## Necap1 – Adaptin ear-binding coat-associated protein 1 in Mesocricetus auratus

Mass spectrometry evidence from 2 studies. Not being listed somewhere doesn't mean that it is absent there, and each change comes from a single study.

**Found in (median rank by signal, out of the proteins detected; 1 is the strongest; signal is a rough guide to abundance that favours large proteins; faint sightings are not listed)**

- inferior colliculus | #650 of 5000 (1 study)
- BHK-21 cells | #2300 of 7000 (1 study)

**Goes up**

- 4 °C cold exposure vs 37 °C [hamster BHK-21 fibroblast cells]: 1.3-fold (n=4)